Title: Saccharomyces cerevisiae AMN1 – Antagonist of mitotic exit network protein 1

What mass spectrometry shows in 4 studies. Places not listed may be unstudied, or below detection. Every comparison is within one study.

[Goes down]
- chromatin fraction of alpha-factor G1-arrested Saccharomyces cerevisiae cells; Zeocin vs untreated, in wild-type cells: 2-fold (n=3)

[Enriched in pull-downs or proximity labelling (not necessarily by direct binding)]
- anti-GFP pull-downs from Saccharomyces cerevisiae cells expressing GFP or GFP-Sgt1; GFP-Sgt1 pull-down vs GFP alone, at 30 °C: 3.2-fold (n=4)

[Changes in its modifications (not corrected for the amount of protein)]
- S127 phosphorylation (P38285): Saccharomyces cerevisiae cells grown in synthetic dextrose complete medium; rapamycin for 1 h vs untreated, in npr1 deletion cells: 2.3-fold lower (n=3)
- S33 phosphorylation (P38285): Saccharomyces cerevisiae wild-type cells grown in synthetic dextrose complete medium; nitrogen starvation vs exponential growth, wild type: 1.9-fold lower (n=6)
- S37 phosphorylation (P38285): Saccharomyces cerevisiae cells grown in synthetic dextrose complete medium; rapamycin for 1 h vs untreated, in npr1 deletion cells: 4.3-fold lower (n=3)
- S37 phosphorylation (P38285): Saccharomyces cerevisiae wild-type cells grown in synthetic dextrose complete medium; nitrogen starvation vs exponential growth, wild type: 9.7-fold lower (n=6)
- S8 phosphorylation (P38285): Saccharomyces cerevisiae cells grown in synthetic dextrose complete medium; rapamycin for 1 h vs untreated, in npr1 deletion cells: 1.8-fold lower (n=3)
- S8 phosphorylation (P38285): Saccharomyces cerevisiae wild-type cells grown in synthetic dextrose complete medium; nitrogen starvation vs exponential growth, wild type: 4.9-fold lower (n=6)
- T135 phosphorylation (P38285): Saccharomyces cerevisiae wild-type cells grown in synthetic dextrose complete medium; nitrogen starvation vs exponential growth, wild type: 3.1-fold lower (n=6)